**Mus musculus Ttc7a – Tetratricopeptide repeat protein 7A [Q8BGB2]**

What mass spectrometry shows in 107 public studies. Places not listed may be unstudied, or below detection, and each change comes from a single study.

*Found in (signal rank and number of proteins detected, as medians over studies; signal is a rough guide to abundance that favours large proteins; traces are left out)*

* small intestine epithelium | no. 2100 of 4900 (1 study)
* B cells | no. 2500 of 6800 (2 studies, 1700 to 3400)
* colon epithelial cells | no. 2900 of 7300 (2 studies, 2800 to 3000)
* preosteoclasts | no. 2800 of 5600 (1 study)
* bone marrow inflammatory monocytes | no. 3100 of 6700 (1 study)
* kidney tubules | no. 2900 of 6100 (2 studies, 2700 to 3100)
* alveolar macrophages | no. 2400 of 4000 (1 study)
* colon epithelium (Mus musculus with Citrobacter rodentium) | no. 3100 of 6300 (1 study)
* hepatocytes | no. 3300 of 7100 (2 studies)
* glomeruli | no. 3900 of 9700 (1 study)
* peritoneal mast cells | no. 2800 of 4700 (1 study)
* activated B cells | no. 3700 of 7800 (2 studies, 2800 to 4700)
* CD8+ T cells | no. 3400 of 6500 (4 studies, 2500 to 4000)
* visceral adipose tissue | no. 4100 of 8700 (1 study)
* Th2 cells | no. 3700 of 7100 (1 study)
* liver | no. 3400 of 6200 (22 studies, middle half 2800 to 4000)
* naive CD4+ T cells | no. 2800 of 4200 (2 studies, 2600 to 3100)
* lymph node T cells | no. 3700 of 7000 (1 study)
* calvarial osteoblasts | no. 3100 of 4800 (1 study)
* kidney | no. 3600 of 6600 (8 studies, middle half 3400 to 4100)
* peritoneal exudate cells | no. 3100 of 4700 (1 study)
* embryonic fibroblasts | no. 3800 of 7100 (2 studies, 2200 to 5300)
* CD4+ T cells | no. 3800 of 7100 (5 studies, 3200 to 4700)
* splenic red pulp macrophages | no. 3600 of 6400 (1 study)
* blood myeloid cells | no. 3500 of 6000 (1 study)
* activated CD4+ T cells | no. 3200 of 4800 (1 study)
* subcutaneous adipose tissue | no. 4400 of 8700 (1 study)
* bone marrow-derived macrophages | no. 3900 of 6400 (4 studies, 2200 to 4500)
* E0771 cells | no. 3800 of 6000 (1 study)
* hematopoietic progenitor cells | no. 4000 of 6600 (1 study)
* IMG microglial cells | no. 4500 of 8100 (1 study)
* T cells | no. 4300 of 7400 (1 study)
* AML cells | no. 3700 of 5600 (1 study)
* kidney glomerulus | no. 4700 of 8800 (1 study)
* spinal cord macrophages | no. 4600 of 8400 (1 study)
* cytotoxic T cells | no. 4200 of 6700 (2 studies, 3900 to 4400)
* distal colon | no. 4000 of 6000 (1 study)
* fibroblasts | no. 4600 of 7900 (1 study)
* brain | no. 5400 of 11000 (1 study)
* proximal colon | no. 4100 of 5900 (1 study)
* bone marrow | no. 4700 of 7600 (2 studies, 4100 to 5300)
* pancreas | no. 4900 of 7900 (1 study)
* peritoneal macrophages | no. 4600 of 6800 (1 study)
* lung | no. 4600 of 7000 (3 studies, 3400 to 5100)
* MutuDC cells | no. 4500 of 6400 (1 study)
* spleen | no. 5100 of 8300 (5 studies, 4000 to 5500)
* blood progenitor cells | no. 5100 of 8300 (1 study)
* stomach | no. 4900 of 7400 (2 studies, 4500 to 5200)
* gonadal white adipocytes | no. 5000 of 7600 (1 study)
* podocytes | no. 4900 of 7400 (1 study)
* cultured microglia | no. 4800 of 7000 (1 study)
* intestinal epithelial cells | no. 4900 of 7300 (1 study)
* colon | no. 5500 of 8800 (1 study)
* thymus | no. 5300 of 8000 (1 study)
* hepatoma cells | no. 5600 of 8600 (1 study)
* MIN6 cells | no. 5800 of 8300 (1 study)

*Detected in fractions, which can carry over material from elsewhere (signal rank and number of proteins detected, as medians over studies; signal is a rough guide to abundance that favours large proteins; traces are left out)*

* T-cell blasts, T-cell immunological synaptosomes | no. 380 of 3300 (1 study)
* T-cell blasts, exosomes | no. 670 of 3100 (1 study)
* bone marrow, cytoplasm | no. 1100 of 7300 (1 study)

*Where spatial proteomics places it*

* plasma membrane | liver

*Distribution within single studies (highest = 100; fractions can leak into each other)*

* kidney 100, liver 62, brain 35

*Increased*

* decellularized extracellular matrix of colon from mice; DSS colitis day 80 vs healthy: 2× (n=5)
* mouse embryonic fibroblasts and early iPSC colonies during reprogramming with Yamanaka factors; day 3 vs day 0 of reprogramming, wild-type: 1.8× (n=3)
* mouse EPP2 pancreatic cancer cells with doxycycline-induced Cas9; Ctu1 knockout vs control, both with 50 nM rapamycin: 1.7× (n=5)
* mouse EPP2 pancreatic cancer cells with doxycycline-induced Cas9; Elp3 knockout vs control, both with 50 nM rapamycin: 1.7× (n=5)
* medium conditioned for 24 h by gonadal white adipose tissue adipocytes from high-fat-diet-fed mice; medium from Atg7 knockout adipocytes vs medium from wild type adipocytes, both on high-fat diet: 1.6× (n=4)
* kidney of C57BL/6J mice; 4 weeks vs 1 week of age: 2.2× (n=10)
* liver of BALB/c nude mice; SEKI melanoma xenograft cachexia vs tumour-free controls, females: 1.5× (n=2)
* quiescent primary lung fibroblasts from mice, grown to confluence in culture; 32 °C vs 37 °C, both in 350 mOsm/l medium: 1.5× (n=2)
* sorted male germ cells from mouse testis; zygotene vs leptotene spermatocytes: 1.8× (n=3)

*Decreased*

* primary B cells from mouse lymph nodes, activated in culture; LPS + IL-4 stimulation vs naive: 4.5× (n=3)
* primary B cells from mouse lymph nodes; activated vs naive: 2.9× (n=3)
* CD19+ B cells sorted from lymph nodes of adult C57BL/6 mice; LPS and IL-4 (24 h) vs naive: 1.8× (n=3)
* B cells purified from lymph nodes of adult C57BL/6 mice; anti-IgM + anti-CD40 (40 h) vs naive: 2.1× (n=3)
* B cells purified from lymph nodes of adult C57BL/6 mice; anti-IgM + anti-CD40 + IL-4 (40 h) vs naive: 2.4× (n=3)
* B cells purified from lymph nodes of adult C57BL/6 mice; anti-IgM + IL-4 (40 h) vs naive: 1.8× (n=3)
* primary CD4+ T cells from mice transduced with an empty vector; CD3/CD28 activation for 24 h vs non-stimulated, empty vector: 1.8× (n=4)
* primary CD4+ T cells from mice transduced with an empty vector; CD3/CD28 activation for 48 h vs non-stimulated, empty vector: 2.3× (n=4)
* immortalized adult-derived mouse microglial (IMG) cells; LPS (24 h) vs untreated, in Kdm5b knockout cells: 1.5× (n=3)
* mouse macrophages in culture; Neisseria OMVs (50 µg/mL, 24 h) vs PBS: 1.6× (n=3)
* MutuDC dendritic cell line from mouse; CpG vs mock: 1.6× (n=3)
* subcutaneous white adipose tissue of male C57BL/6J mice; cold (5 °C) vs thermoneutral (30 °C), 3 weeks: 1.6× (n=5)

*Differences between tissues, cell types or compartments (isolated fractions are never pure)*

* Mus musculus; kidney vs brain: 2.8× higher (n=2)
* Mus musculus; liver vs brain: 1.8× higher (n=2)
* Mus musculus T-cell blasts; TIS vs parental cell lysate: 67× higher (n=3)
* Mus musculus T-cell blasts; exosomes vs parental cell lysate: 37× higher (n=3)
* Mus musculus T-cell blasts; TIS vs parental cell lysate: 85× higher (n=3)
* Mus musculus T-cell blasts; exosomes vs parental cell lysate: 26× higher (n=3)

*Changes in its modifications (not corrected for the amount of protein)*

* S183 phosphorylation (Q8BGB2): mouse Ba/F3 pro-B cells expressing JAK2; EPO vs untreated, wild-type JAK2: 2.2× higher (n=4)
* S183 phosphorylation (Q8BGB2): mouse Ba/F3 pro-B cells expressing JAK2 V617F; Ybx1 shRNA knockdown vs non-targeting shRNA: 3.5× lower (n=4)
* S648 phosphorylation (Q8BGB2): mouse 3T3-L1 adipocytes differentiated in culture; chronic insulin vs untreated, both insulin-stimulated: 2× lower (n=4)
* S648 phosphorylation (Q8BGB2): mouse Ba/F3 cells expressing FLT3-ITD with the insertion in the juxtamembrane domain; quizartinib (24 h) vs untreated: 1.7× higher (n=4)
* S678 phosphorylation (Q8BGB2): mouse Ba/F3 pro-B cells expressing JAK2; JAK2 V617F vs wild-type JAK2, both untreated: 1.8× lower (n=4)
* S679 phosphorylation (Q8BGB2): mouse Ba/F3 pro-B cells expressing JAK2; JAK2 V617F vs wild-type JAK2, both untreated: 2.1× lower (n=4)
* S679 phosphorylation (Q8BGB2): mouse Ba/F3 pro-B cells expressing JAK2; EPO vs untreated, wild-type JAK2: 1.6× lower (n=4)
* S690 and/or T693 phosphorylation (Q8BGB2): mouse Ba/F3 pro-B cells expressing JAK2; JAK2 V617F vs wild-type JAK2, both untreated: 2.5× lower (n=4)
* S690 and/or T693 phosphorylation (Q8BGB2): mouse Ba/F3 pro-B cells expressing JAK2; EPO vs untreated, wild-type JAK2: 2.3× lower (n=4)
* S690 and/or T693 phosphorylation (Q8BGB2): mouse Ba/F3 pro-B cells expressing JAK2; ruxolitinib and EPO vs EPO alone, wild-type JAK2: 2.3× higher (n=4)
* S697 phosphorylation (Q8BGB2): mouse Ba/F3 pro-B cells expressing JAK2 V617F; Ybx1 shRNA knockdown vs non-targeting shRNA: 1.7× lower (n=4)